Title: LOC100791259 Hyaluronan/mRNA-binding protein domain-containing protein in Glycine max

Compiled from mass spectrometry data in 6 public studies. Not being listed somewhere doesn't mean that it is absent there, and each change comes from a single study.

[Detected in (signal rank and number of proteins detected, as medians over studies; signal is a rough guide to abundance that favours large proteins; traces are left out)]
- alternative protein food; rank 590 of 4300 (1 study)
- leaf; rank 800 of 4500 (2 studies, 530 to 1100)
- seed; rank 1100 of 3500 (1 study)
- radicle; rank 1100 of 3100 (1 study)
- root; rank 1800 of 5500 (1 study)